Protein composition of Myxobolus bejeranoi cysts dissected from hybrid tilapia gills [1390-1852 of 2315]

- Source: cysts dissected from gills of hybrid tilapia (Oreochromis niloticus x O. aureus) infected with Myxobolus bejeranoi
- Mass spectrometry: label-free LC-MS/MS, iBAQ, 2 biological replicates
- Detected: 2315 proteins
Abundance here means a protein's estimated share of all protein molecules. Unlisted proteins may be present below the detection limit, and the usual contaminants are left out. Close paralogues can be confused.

| gene or accession | protein | share (ppm) | found in |
| --- | --- | --- | --- |
| ago2 | argonaute RISC cata | 34 | 2/2 |
| D_TRINITY_DN538_c0_g1_i1_i1.p1 |  | 34 | 2/2 |
| f13a1b | coagulation factor | 34 | 2/2 |
| AP2A1 | AP-2 complex subunit | 34 | 2/2 |
| ENSONIP00000080563.1 | zinc finger protein 429 | 34 | 2/2 |
| D_TRINITY_DN48905_c2_g1_i1_i1.p1 |  | 34 | 2/2 |
| eif3d | eukaryotic transla | 34 | 2/2 |
| ENSONIP00000061257.1 | si:dkey-93h22.7 | 34 | 2/2 |
| acadvl | acyl-CoA dehydrog | 34 | 2/2 |
| hdac1 | probable histone d | 34 | 2/2 |
| asrgl1 | asparaginase and | 34 | 2/2 |
| hp1bp3 | heterochromatin p | 34 | 2/2 |
| ENSONIP00000024711.1 | RNA-binding protein with serine-rich | 34 | 2/2 |
| carhsp1 | calcium regulated h | 34 | 2/2 |
| ENSONIP00000043110.1 |  | 34 | 2/2 |
| neu1 | neuraminidase 1 | 34 | 2/2 |
| eif4a2 | eukaryotic trans | 34 | 2/2 |
| CAPNS1 | calpain small su | 34 | 2/2 |
| A_TRINITY_DN5772_c0_g1_i2_i1.p1 |  | 34 | 2/2 |
| igf2bp2a | insulin like g | 34 | 2/2 |
| A_TRINITY_DN3600_c0_g1_i1_i1.p1 |  | 33 | 2/2 |
| sh3glb1a | SH3-domain GRB2- | 33 | 2/2 |
| gclc | glutamate-cysteine | 33 | 2/2 |
| dnm2a | dynamin 2 | 33 | 2/2 |
| zgc:136929 | C-terminal bin | 33 | 2/2 |
| ENSONIP00000072754.1 | ubiquitin conjugating enzyme E2 M | 33 | 2/2 |
| wasf2 | WASP family member | 33 | 2/2 |
| hexa | hexosaminidase subun | 32 | 2/2 |
| ENSONIP00000060052.1 | rho GTPase-activating protein 1 | 32 | 2/2 |
| ENSONIP00000001203.1 | uncharacterized LOC100706178 | 32 | 2/2 |
| SMAP1 | small ArfGAP 1 | 32 | 2/2 |
| ENSONIP00000020577.1 | basement membrane-specific heparan su | 32 | 1/2 |
| ENSONIP00000005730.2 |  | 32 | 2/2 |
| plp2b | proteolipid prote | 32 | 1/2 |
| C_TRINITY_DN323_c0_g1_i2_i1.p1 |  | 32 | 2/2 |
| ENSONIP00000078208.1 |  | 32 | 2/2 |
| coro7 | mitochondrial impo | 32 | 2/2 |
| banf1 | barrier to autointeg | 32 | 2/2 |
| ppa2 | inorganic pyrophosph | 32 | 2/2 |
| luc7l | LUC7 like | 32 | 2/2 |
| minpp1a | multiple inosit | 32 | 2/2 |
| si:dkey-19e4.5 | si:dkey-19 | 32 | 1/2 |
| ENSONIP00000045712.1 | far upstream element-binding protein | 31 | 2/2 |
| edf1 | endothelial differe | 31 | 2/2 |
| copb1 | coatomer protein co | 31 | 2/2 |
| eef1e1 | eukaryotic transla | 31 | 2/2 |
| mob1a | MOB kinase activa | 31 | 2/2 |
| gnb4b | guanine nucleotide | 31 | 1/2 |
| calr | calreticulin | 31 | 2/2 |
| B_TRINITY_DN56779_c0_g2_i1_i1.p1 |  | 31 | 2/2 |
| C_TRINITY_DN1536174_c0_g1_i1_i1.p1 |  | 31 | 2/2 |
| ptges | prostaglandin E sy | 31 | 2/2 |
| C_TRINITY_DN15049_c0_g1_i3_i1.p1 |  | 31 | 2/2 |
| GNA13 | guanine nucleotide bi | 31 | 2/2 |
| ENSONIP00000035075.1 | cyclin-dependent kinase 4 inhibitor B | 31 | 1/2 |
| ENSONIP00000004546.2 |  | 31 | 1/2 |
| ENSONIP00000020281.2 | secretion associated Ras related GTP | 31 | 2/2 |
| ENSONIP00000031089.1 |  | 31 | 2/2 |
| hcfc1a | host cell factor | 30 | 2/2 |
| snx5 | sorting nexin 5 | 30 | 2/2 |
| ppp2r5eb | protein phosphata | 30 | 2/2 |
| arpc1a | actin related prot | 30 | 2/2 |
| tsg101a | tumor susceptibil | 30 | 2/2 |
| zmpste24 | zinc metallopep | 30 | 2/2 |
| diabloa | diablo homolog, | 30 | 2/2 |
| ugp2a | UTP--glucose-1-phosph | 30 | 2/2 |
| sec11a | SEC11 homolog A, | 30 | 2/2 |
| nhp2 | NHP2 ribonucleopro | 30 | 2/2 |
| grb2 | growth factor receptor | 30 | 2/2 |
| bcas2 |  | 30 | 2/2 |
| ENSONIP00000004321.2 | perforin-1 | 30 | 2/2 |
| bcap31 | B cell receptor as | 30 | 2/2 |
| zyx | zyxin | 30 | 2/2 |
| eif2s3 | eukaryotic translati | 30 | 2/2 |
| lamc1 | laminin subunit g | 30 | 2/2 |
| puf60b | poly(U) binding s | 30 | 2/2 |
| rpl22l1 | 60S ribosomal prote | 30 | 2/2 |
| rae1 | ribonucleic acid ex | 29 | 2/2 |
| rcn3 | reticulocalbin-1 | 29 | 2/2 |
| fbp1a | fructose-1,6-bisph | 29 | 2/2 |
| ENSONIP00000075404.1 | myosin, heavy chain 11b, smooth musc | 29 | 2/2 |
| rbm4.1 | RNA-binding protein | 29 | 2/2 |
| fkbp4 | FKBP prolyl isomera | 29 | 2/2 |
| COPS3 | COP9 signalosome s | 29 | 2/2 |
| B_TRINITY_DN56218_c0_g2_i1_i1.p1 |  | 29 | 2/2 |
| rps17 | ribosomal protein | 29 | 2/2 |
| ENSONIP00000056614.1 | rho-related GTP-binding protein Rho | 29 | 2/2 |
| ENSONIP00000059506.1 |  | 29 | 2/2 |
| pdlim3 | PDZ and LIM domai | 29 | 2/2 |
| csnk2a1 | casein kinase II | 29 | 2/2 |
| ENSONIP00000067222.1 |  | 29 | 2/2 |
| igf2bp3 | insulin like gro | 29 | 2/2 |
| B_TRINITY_DN57938_c0_g2_i1_i1.p1 |  | 29 | 2/2 |
| ubxn1 | UBX domain protein | 28 | 1/2 |
| crk | adapter molecule crk | 28 | 2/2 |
| dpysl2b | dihydropyrimidin | 28 | 2/2 |
| ENSONIP00000055975.1 |  | 28 | 2/2 |
| ENSONIP00000022016.2 |  | 28 | 2/2 |
| POLR2E | RNA polymerase II | 28 | 2/2 |
| C_TRINITY_DN217780_c0_g2_i1_i1.p1 |  | 28 | 2/2 |
| csnk1a1 | casein kinase 1 al | 28 | 2/2 |
| ptpn2a | tyrosine-protein ph | 28 | 2/2 |
| GPX1 | Oreochromis niloticu | 28 | 2/2 |
| stoml2 | stomatin like 2 | 28 | 2/2 |
| ENSONIP00000032379.1 | cytosolic sulfotransferase 2 | 28 | 2/2 |
| C_TRINITY_DN1432285_c0_g1_i1_i1.p1 |  | 28 | 2/2 |
| faf2 | Fas associated fact | 28 | 2/2 |
| ranbp3b | RAN binding prot | 27 | 2/2 |
| ENSONIP00000029915.1 |  | 27 | 2/2 |
| c4b | complement C4 | 27 | 2/2 |
| ENSONIP00000009504.2 |  | 27 | 2/2 |
| ppp1r7 | protein phosphata | 27 | 2/2 |
| kpna4 | karyopherin subuni | 27 | 2/2 |
| ap1g1 | adaptor related pr | 27 | 2/2 |
| ezrb | ezrin | 27 | 2/2 |
| ENSONIP00000018830.1 | alpha-synuclein | 27 | 2/2 |
| D_TRINITY_DN3549_c0_g1_i5_i1.p1 |  | 27 | 2/2 |
| upp1 | uridine phosphoryla | 27 | 2/2 |
| LRP1 | low density lipopro | 27 | 2/2 |
| ENSONIP00000073673.1 |  | 27 | 2/2 |
| ctsd | cathepsin D | 27 | 2/2 |
| gmps | guanine monophosph | 27 | 2/2 |
| ephx2 | epoxide hydrolase | 27 | 2/2 |
| bdh1 | D-beta-hydroxybutyra | 27 | 2/2 |
| DYNC1H1 | dynein cytoplasm | 27 | 2/2 |
| sult1st6 | sulfotransferas | 26 | 2/2 |
| fblim1 | filamin binding L | 26 | 2/2 |
| ENSONIP00000016271.1 | TAP binding protein like | 26 | 2/2 |
| sh3gl1a | endophilin-A2 | 26 | 2/2 |
| ADAP1 | arf-GAP with dual PH | 26 | 2/2 |
| prss16 | putative serine pro | 26 | 2/2 |
| pdcd6 | programmed cell de | 26 | 1/2 |
| ENSONIP00000055469.1 |  | 26 | 2/2 |
| CLCN2 | chloride channel prot | 26 | 2/2 |
| clint1a | clathrin interac | 26 | 2/2 |
| hnrnpr | heterogeneous nuc | 26 | 2/2 |
| ENSONIP00000018530.2 | deoxyribonuclease-1 | 26 | 2/2 |
| MYOM2 | myomesin-2 | 26 | 2/2 |
| necap2 | NECAP endocytosis | 26 | 2/2 |
| aclya | ATP-citrate synthas | 26 | 2/2 |
| dffa | DNA fragmentation f | 26 | 2/2 |
| ENSONIP00000012052.2 | serine/arginine-rich splicing facto | 26 | 2/2 |
| agt | angiotensinogen | 26 | 2/2 |
| A_TRINITY_DN2716_c0_g1_i4_i1.p1 |  | 26 | 2/2 |
| manf | mesencephalic astrocy | 26 | 2/2 |
| evpla | envoplakin | 26 | 2/2 |
| psmg3 | proteasome assembl | 26 | 1/2 |
| pip4k2aa | phosphatidylino | 26 | 2/2 |
| ifi35 | interferon induced | 26 | 2/2 |
| psmg1 | proteasome (proso | 26 | 2/2 |
| slc27a1a | solute carrier f | 26 | 2/2 |
| akr7a3 | aldo-keto reductas | 25 | 2/2 |
| zgc:112271 | bolA-like prote | 25 | 1/2 |
| col1a1b | Oreochromis nilotic | 25 | 2/2 |
| ENSONIP00000047447.1 |  | 25 | 2/2 |
| clic4 | chloride intracel | 25 | 2/2 |
| thop1 | thimet oligopepti | 25 | 2/2 |
| ENSONIP00000066703.1 | uncharacterized LOC100699110 | 25 | 2/2 |
| DNAJA2 | DnaJ heat shock p | 25 | 2/2 |
| dnpep | aspartyl aminopept | 25 | 2/2 |
| eif4bb | eukaryotic transl | 25 | 2/2 |
| anxa6 | annexin A6 | 25 | 2/2 |
| vps35 | VPS35 retromer comple | 25 | 2/2 |
| mcm6 | minichromosome mainte | 25 | 2/2 |
| si:ch211-198a12.6 | zinc f | 25 | 2/2 |
| mgp | matrix Gla protein | 25 | 1/2 |
| C_TRINITY_DN15902_c0_g1_i2_i1.p1 |  | 25 | 2/2 |
| hibch | 3-hydroxyisobutyryl | 25 | 2/2 |
| A_TRINITY_DN13828_c0_g1_i2_i1.p1 |  | 25 | 2/2 |
| psme3 | proteasome activator | 25 | 1/2 |
| sgta | small glutamine-ri | 24 | 2/2 |
| B_TRINITY_DN61355_c0_g2_i1_i1.p1 |  | 24 | 2/2 |
| me2 | malic enzyme 2 | 24 | 2/2 |
| ENSONIP00000016398.2 | serine/threonine-protein phosphatas | 24 | 2/2 |
| actc2 | actin alpha cardia | 24 | 2/2 |
| atp2b4 | plasma membrane c | 24 | 2/2 |
| eci1 | enoyl-CoA delta isomer | 24 | 2/2 |
| sf3a3 | splicing factor 3 | 24 | 2/2 |
| acsl4a | acyl-CoA synthetas | 24 | 2/2 |
| ENSONIP00000010740.1 | cathepsin D | 24 | 2/2 |
| nup93 | nucleoporin 93 | 24 | 2/2 |
| cbx1 | chromobox 1 | 24 | 2/2 |
| VDAC3 | voltage-dependent a | 24 | 2/2 |
| ddx17 | DEAD-box helicase 1 | 24 | 2/2 |
| gna11a | guanine nucleotid | 24 | 2/2 |
| adka | adenosine kinase | 24 | 2/2 |
| naa50 | N(alpha)-acetyltran | 24 | 2/2 |
| prss60.1 | serine protease | 24 | 2/2 |
| hdlbpa | high density lip | 24 | 2/2 |
| nudt9 | nudix hydrolase 9 | 24 | 2/2 |
| pcmt | protein-L-isoaspar | 24 | 1/2 |
| CA6 | carbonic anhydrase | 24 | 2/2 |
| magoh | mago homolog, exo | 24 | 2/2 |
| smc1al | structural maint | 23 | 2/2 |
| ENSONIP00000020254.2 |  | 23 | 1/2 |
| ENSONIP00000067380.1 | extended synaptotagmin-like protein 1 | 23 | 2/2 |
| ENSONIP00000021406.2 |  | 23 | 2/2 |
| cse1l | Exportin-2 | 23 | 2/2 |
| sirt2 | sirtuin 2 | 23 | 2/2 |
| B_TRINITY_DN60540_c0_g5_i1_i1.p1 |  | 23 | 2/2 |
| ENSONIP00000002300.1 | endonuclease domain-containing 1 prot | 23 | 1/2 |
| ENSONIP00000015457.1 | radixin | 23 | 2/2 |
| RSU1 | Ras suppressor prote | 23 | 2/2 |
| stat3 | signal transducer a | 23 | 2/2 |
| atp6v1d | ATPase H+ transp | 23 | 2/2 |
| ENSONIP00000006703.2 | serine/threonine-protein kinase 4 | 23 | 2/2 |
| NID1 | nidogen 1 | 23 | 2/2 |
| lman2 | lectin, mannose-bindi | 23 | 2/2 |
| ndufv2 | NADH:ubiquinone | 23 | 2/2 |
| eml2 | echinoderm microtub | 23 | 2/2 |
| acta2 | actin alpha 2, smoot | 23 | 2/2 |
| itgb1b | integrin, beta 1 | 23 | 2/2 |
| lgmn | legumain | 23 | 2/2 |
| gys1 | glycogen synthase 1 | 23 | 2/2 |
| ENSONIP00000016661.2 | POF1B actin binding protein | 23 | 2/2 |
| rangap1a | RAN GTPase activat | 22 | 2/2 |
| snrpa1 | small nucle | 22 | 2/2 |
| atxn3 | ataxin-3 | 22 | 2/2 |
| COL6A6 | collagen type VI | 22 | 2/2 |
| ENSONIP00000036056.1 | transmembrane 9 superfamily member 2 | 22 | 2/2 |
| hypk | huntingtin interacting | 22 | 1/2 |
| stat6 | signal transducer | 22 | 2/2 |
| ENSONIP00000041488.1 | L-rhamnose-binding lectin CSL2 | 22 | 2/2 |
| chmp2a | charged multivesicul | 22 | 2/2 |
| ENSONIP00000009468.2 |  | 22 | 2/2 |
| hmbsa | hydroxymethylbilane | 22 | 2/2 |
| prcp | prolylcarboxypeptid | 22 | 2/2 |
| cpsf6 | cleavage and poly | 22 | 2/2 |
| actl6a | actin like 6A | 22 | 2/2 |
| aip | aryl hydrocarbon rece | 22 | 2/2 |
| abce1 | ATP binding cassett | 22 | 2/2 |
| idh3g | isocitrate dehydro | 22 | 2/2 |
| plbd1a | phospholipase B-lik | 22 | 2/2 |
| DYNC1I2 | cytoplasmic dyne | 22 | 2/2 |
| cnbpa | cellular nucleic a | 22 | 1/2 |
| B_TRINITY_DN57169_c0_g1_i1_i1.p1 |  | 22 | 2/2 |
| vps28 | VPS28 subunit of | 22 | 2/2 |
| soul4 | heme-binding protei | 22 | 2/2 |
| eif2s2 | eukaryotic transl | 22 | 2/2 |
| aldh5a1 | succinate-s | 21 | 2/2 |
| ANK1 | ankyrin 1, erythro | 21 | 2/2 |
| ENSONIP00000020654.2 |  | 21 | 2/2 |
| nudt21 | nudix hydrolase 21 | 21 | 2/2 |
| eif3jb | eukaryotic transl | 21 | 2/2 |
| hpca | hippocalcin-like p | 21 | 2/2 |
| macroh2a2 | core histone m | 21 | 2/2 |
| ipo7 | importin 7 | 21 | 2/2 |
| hspa8b | heat shock cognat | 21 | 2/2 |
| kat2b | histone acetyltran | 21 | 2/2 |
| lpp | LIM domain containin | 21 | 2/2 |
| ENSONIP00000036181.1 | cytosolic sulfotransferase 3 | 21 | 2/2 |
| NCSTN | nicastrin | 21 | 2/2 |
| C_TRINITY_DN89099_c0_g1_i1_i1.p1 |  | 21 | 2/2 |
| ENSONIP00000024067.2 |  | 21 | 1/2 |
| adh8b | alcohol dehydrogen | 21 | 2/2 |
| uba2 | ubiquitin like modifie | 21 | 1/2 |
| slc4a1b | solute carrier f | 21 | 2/2 |
| ENSONIP00000034166.1 |  | 20 | 2/2 |
| uqcrfs1 | cytochrome b-c1 co | 20 | 1/2 |
| bub3 | BUB3 mitotic checkp | 20 | 2/2 |
| bin1b | bridging integrat | 20 | 2/2 |
| ENSONIP00000016453.2 | sodium/potassium-transporting ATPase | 20 | 2/2 |
| TNPO1 | transportin 1 | 20 | 2/2 |
| septin10 | septin 10 | 20 | 2/2 |
| atic | 5-aminoimidazole-4-c | 20 | 2/2 |
| FLNC | filamin-C | 20 | 2/2 |
| mao | monoamine oxidase | 20 | 2/2 |
| spint1b | kunitz-type pro | 20 | 2/2 |
| elmo1 | engulfment and ce | 20 | 2/2 |
| crlf3 | cytokine receptor | 20 | 2/2 |
| plscr3b | phospholipid scr | 20 | 2/2 |
| ENSONIP00000041703.1 | sarcoplasmic/endoplasmic reticulum ca | 20 | 2/2 |
| kpnb3 | importin 5 | 20 | 2/2 |
| dgkaa | diacylglycerol kinas | 19 | 2/2 |
| gpd2 | glycerol-3-phosphat | 19 | 2/2 |
| C_TRINITY_DN8550_c0_g1_i1_i1.p1 |  | 19 | 2/2 |
| crkl | v-crk avian sarcoma | 19 | 2/2 |
| uba5 | ubiquitin like modi | 19 | 2/2 |
| nsfb | vesicle-fusing ATPase | 19 | 2/2 |
| si:dkey-10o6.2 | 2-oxoglut | 19 | 2/2 |
| myo1eb | myosin IEb | 19 | 2/2 |
| dcps | decapping enzyme, s | 19 | 2/2 |
| idh3b | isocitrate dehydro | 19 | 2/2 |
| arhgap17b |  | 19 | 2/2 |
| vars1 | valyl-tRNA synthet | 19 | 2/2 |
| mta2 | metastasis associated | 19 | 2/2 |
| ENSONIP00000073621.1 |  | 19 | 2/2 |
| rab27a | RAB27A, member RAS | 19 | 2/2 |
| ENSONIP00000067000.1 |  | 19 | 2/2 |
| stat5a | signal transducer | 19 | 2/2 |
| sirt5 | sirtuin 5 | 19 | 2/2 |
| CPT1A | carnitine O-palmito | 19 | 2/2 |
| cd2ap | CD2 associated pro | 19 | 2/2 |
| dera | deoxyribose-phosphate a | 19 | 2/2 |
| napgb | NSF attachment pro | 19 | 2/2 |
| suclg1 | succinate-CoA liga | 19 | 2/2 |
| PTBP3 | polypyrimidine trac | 19 | 2/2 |
| runx3 | RUNX family transc | 18 | 2/2 |
| LARS1 | leucyl-tRNA synthe | 18 | 2/2 |
| ENSONIP00000016963.1 | prostate stem cell antigen | 18 | 2/2 |
| pafah1b1a | platelet activ | 18 | 2/2 |
| eif5 | eukaryotic translati | 18 | 2/2 |
| mapk1 | mitogen-activated | 18 | 2/2 |
| add1 | adducin 1 | 18 | 2/2 |
| ENSONIP00000003516.2 | paraoxonase 2 | 18 | 1/2 |
| rpe | ribulose-phosphate | 18 | 1/2 |
| ENSONIP00000016142.1 | annexin A1-like | 18 | 2/2 |
| CDC37 | cell division cycle | 18 | 2/2 |
| PPP3CA | protein phosphata | 18 | 2/2 |
| ube2i | ubiquitin conjugati | 18 | 1/2 |
| ENSONIP00000049967.1 |  | 18 | 2/2 |
| tomm34 | translocase | 18 | 2/2 |
| edc4 | enhancer of mRNA decap | 18 | 2/2 |
| ENSONIP00000013385.2 |  | 18 | 2/2 |
| hgs | hepatocyte growth fac | 18 | 2/2 |
| grpel1 | GrpE like 1, mitocho | 18 | 2/2 |
| B_TRINITY_DN57906_c1_g1_i1_i1.p1 |  | 18 | 2/2 |
| polr2c | RNA polymerase II su | 18 | 2/2 |
| MYLK | myosin light chain kina | 18 | 2/2 |
| pdlim5a | bone morphogene | 18 | 2/2 |
| ENSONIP00000044431.1 |  | 18 | 1/2 |
| SEC61A1 | SEC61 translocon | 17 | 1/2 |
| vtnb | vitronectin | 17 | 2/2 |
| acsl1a | acyl-CoA syntheta | 17 | 2/2 |
| ENSONIP00000029263.1 |  | 17 | 1/2 |
| SPTBN1 | spectrin beta chain | 17 | 2/2 |
| pfdn2 | prefoldin subunit 2 | 17 | 2/2 |
| RPL5 | 60S ribosomal prote | 17 | 2/2 |
| stxbp2 | syntaxin binding p | 17 | 2/2 |
| triobpb | TRIO and F-actin | 17 | 2/2 |
| slc20a1b | sodium-dependen | 17 | 2/2 |
| trim16 | tripartite motif-co | 17 | 2/2 |
| EEA1 | early endosome anti | 17 | 2/2 |
| vwf | von Willebrand facto | 17 | 2/2 |
| cryz | crystallin zeta | 17 | 2/2 |
| ENSONIP00000062335.1 | supervillin | 17 | 2/2 |
| bcap29 | B cell receptor a | 17 | 1/2 |
| ENSONIP00000072373.1 |  | 17 | 2/2 |
| DSP | desmoplakin | 17 | 2/2 |
| anxa13l | annexin A13 | 17 | 2/2 |
| atg3 | autophagy related 3 | 17 | 2/2 |
| cars1 | cysteinyl-tRNA synth | 17 | 2/2 |
| glyr1 | glyoxylate reductase 1 | 17 | 2/2 |
| gcdhb | glutaryl-CoA dehydrog | 16 | 2/2 |
| ENSONIP00000053058.1 | granzyme G | 16 | 2/2 |
| ndufv1 | NADH:ubiquinone o | 16 | 2/2 |
| ENSONIP00000018222.2 |  | 16 | 2/2 |
| COL12A1 | collagen, type X | 16 | 2/2 |
| xpnpep1 | X-prolyl aminopep | 16 | 2/2 |
| APOH | beta-2-glycoprotein | 16 | 2/2 |
| ENSONIP00000029558.1 |  | 16 | 2/2 |
| ENSONIP00000034366.1 | drebrin-like protein A | 16 | 2/2 |
| smc3 | structural maintena | 16 | 2/2 |
| ENSONIP00000077539.1 |  | 16 | 1/2 |
| ENSONIP00000079109.1 | uncharacterized LOC102083195 | 16 | 2/2 |
| pafah1b1b | lissencephaly | 16 | 2/2 |
| eif2a | eukaryotic transla | 16 | 2/2 |
| ENSONIP00000042742.1 | protein SSUH2 homolog | 16 | 2/2 |
| ENSONIP00000058165.1 | GTPase IMAP family member 4 | 16 | 2/2 |
| entpd1 | ectonucleoside tr | 16 | 2/2 |
| EHD2 | EH domain containi | 16 | 2/2 |
| magt1 | magnesium transporter | 16 | 2/2 |
| ENSONIP00000002533.2 |  | 16 | 1/2 |
| uchl5 | ubiquitin C-termi | 16 | 1/2 |
| C_TRINITY_DN1212_c0_g1_i1_i1.p1 |  | 16 | 2/2 |
| khsrp | far upstream eleme | 16 | 2/2 |
| KIF5B | kinesin-1 heavy ch | 16 | 2/2 |
| glrx5 | glutaredoxin 5 | 16 | 2/2 |
| ppp6c | protein phosphatase | 16 | 2/2 |
| ARHGEF6 | Rac/Cdc42 guanin | 16 | 2/2 |
| itih2 | inter-alpha-trypsi | 16 | 2/2 |
| me3 | malic enzyme 3 | 16 | 2/2 |
| ENSONIP00000008016.2 | ADP-ribosyl cyclase/cyclic ADP-ribos | 15 | 1/2 |
| bcam | basal cell adhesio | 15 | 2/2 |
| mpz | myelin protein zero | 15 | 2/2 |
| ehd3 | EH-domain containing | 15 | 2/2 |
| ENSONIP00000057213.1 |  | 15 | 2/2 |
| A_TRINITY_DN7738_c0_g1_i3_i1.p2 |  | 15 | 2/2 |
| ddx19b | ATP-dependent RNA | 15 | 2/2 |
| ENPP2 | ectonucleotide pyro | 15 | 2/2 |
| C_TRINITY_DN10860_c0_g1_i1_i1.p1 |  | 15 | 2/2 |
| ciao1 | cytosolic iron-su | 15 | 2/2 |
| ENSONIP00000018882.2 |  | 15 | 2/2 |
| mcm7 | minichromosome maint | 15 | 2/2 |
| mcu | mitochondrial calci | 15 | 2/2 |
| ENSONIP00000067950.1 | alpha-2-macroglobulin-like | 15 | 2/2 |
| cops5 | COP9 signalosome s | 15 | 2/2 |
| ENSONIP00000076146.1 |  | 15 | 2/2 |
| zgc:91999 | protein kinase | 15 | 2/2 |
| sf3b2 | splicing factor 3b | 15 | 2/2 |
| ilk | integrin-linked prot | 15 | 1/2 |
| COL6A3 | collagen type VI al | 15 | 2/2 |
| lman2lb | VIP36-like protein | 15 | 2/2 |
| ENSONIP00000016291.2 |  | 15 | 2/2 |
| ENSONIP00000040723.1 | acylaminoacyl-peptide hydrolase | 15 | 2/2 |
| sec13 | SEC13 homolog, nuclea | 15 | 2/2 |
| TMX3 | thioredoxin related | 15 | 2/2 |
| ENSONIP00000017340.2 | myelin basic protein | 15 | 2/2 |
| AGL | amylo-alpha-1, 6-gluc | 15 | 2/2 |
| rbm39b | RNA-binding prote | 15 | 2/2 |
| hk1 | hexokinase 1 | 15 | 2/2 |
| hmgcl | 3-hydroxy-3-methy | 15 | 2/2 |
| acp2 | lysosomal acid phosp | 15 | 2/2 |
| ENSONIP00000023591.2 |  | 15 | 2/2 |
| tjp2a | tight junction pro | 15 | 2/2 |
| ENSONIP00000054090.1 | peroxisomal N(1)-acetyl-spermine/spe | 14 | 2/2 |
| ENSONIP00000038048.1 |  | 14 | 2/2 |
| ENSONIP00000036663.1 | si:dkey-222n6.2 | 14 | 2/2 |
| bgnb | biglycan | 14 | 2/2 |
| ENSONIP00000069893.1 | deoxynucleoside triphosphate tripho | 14 | 2/2 |
| nmt1a | N-myristoyltransfer | 14 | 2/2 |
| tollip | toll interacting pr | 14 | 2/2 |
| atl3 | atlastin-3 | 14 | 2/2 |
| ftr83 | tripartite motif-co | 14 | 2/2 |
| ENSONIP00000066519.1 | NADH:ubiquinone oxidoreductase subun | 14 | 2/2 |
| appl1 | adaptor protein, p | 14 | 2/2 |
| vbp1 | VHL binding protein | 14 | 1/2 |
| stk26 | serine/threonine ki | 14 | 1/2 |
| AMPD3 | AMP deaminase 3 | 14 | 2/2 |
| zgc:85789 | linkage group 1 | 14 | 2/2 |
| ENSONIP00000061034.1 | high mobility group protein B2 | 14 | 2/2 |
| adpgk | ADP dependent gluc | 14 | 2/2 |
| B_TRINITY_DN58180_c0_g1_i2_i1.p1 |  | 14 | 1/2 |
| acadl | acyl-CoA dehydrog | 14 | 2/2 |
| dek | protein DEK | 14 | 2/2 |
| zap70 | tyrosine-protein ki | 14 | 2/2 |
| prpf40a | pre-mRNA proces | 14 | 1/2 |
| dhx15 | pre-mRNA-splicing | 14 | 2/2 |
| dpp9 | dipeptidyl peptida | 14 | 2/2 |
| drg1 | developmentally reg | 14 | 2/2 |
| ENSONIP00000033027.1 | elongin B | 14 | 2/2 |
| itpa | inosine triphosphat | 13 | 1/2 |
| ENSONIP00000024057.2 | neoverrucotoxin subunit alpha-like | 13 | 2/2 |
| ENSONIP00000004251.2 | NAD(P)H dehydrogenase | 13 | 1/2 |
| sf3a1 | splicing factor 3a | 13 | 2/2 |
| ENSONIP00000058729.1 | GTPase IMAP family member 7-like | 13 | 2/2 |
| ubtf | upstream binding tr | 13 | 2/2 |
| rcc2 | regulator of chromo | 13 | 2/2 |
| ENSONIP00000002978.2 | cytokine-dependent hematopoietic cell | 13 | 2/2 |
| sec24c | SEC24 homolog C, | 13 | 2/2 |
| tap1 | transporter 1, ATP | 13 | 2/2 |
| tecr | trans-2,3-enoyl-CoA | 13 | 1/2 |
| C_TRINITY_DN311_c0_g1_i1_i1.p1 |  | 13 | 2/2 |
| srprb | SRP receptor subun | 13 | 2/2 |
| nckap1 | NCK associated pro | 13 | 2/2 |
| sccpdha.1 | saccharopine d | 13 | 2/2 |
| TPP2 | tripeptidyl peptidas | 13 | 2/2 |
| vps26bl | vacuolar protein | 13 | 2/2 |
| ENSONIP00000078753.1 | phosphatidylinositol-5-phosphate 4-kin | 13 | 2/2 |
| ENSONIP00000075361.1 |  | 13 | 2/2 |
| ppp2r2d | protein phosphat | 13 | 2/2 |
| ENSONIP00000034662.1 | tryptase-2 | 13 | 2/2 |
| sdhb | succinate dehydroge | 13 | 2/2 |
| XPO1 | exportin-1 | 13 | 2/2 |
| snrnp200 | small nuclear r | 13 | 2/2 |
| lin7c | lin-7 homolog C, c | 13 | 1/2 |
| hnrnpa3 | heterogeneous nu | 13 | 2/2 |
| ENSONIP00000074191.1 |  | 13 | 2/2 |
| PRKCD | protein kinase C de | 12 | 2/2 |
| naa10 | N(alpha)-acetyltr | 12 | 2/2 |
| NUP210 | nucleoporin 210 | 12 | 2/2 |
| marcks | myristoylated al | 12 | 2/2 |
| prkcba | protein kinase C b | 12 | 2/2 |